**LPG 24:0**

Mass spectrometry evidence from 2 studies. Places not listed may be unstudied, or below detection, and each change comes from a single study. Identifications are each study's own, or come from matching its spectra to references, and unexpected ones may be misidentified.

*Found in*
• ear skin (Mus musculus)	1 study
• Neuro2A cells (Mus musculus)	1 study

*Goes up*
• Spade vs wild type at 8 weeks, in ear skin of mice at 8 weeks of age: 1.7-fold (n=4)
• Spade vs wild type at 10 weeks, in ear skin of mice at 10 weeks of age: 1.6-fold (n=3)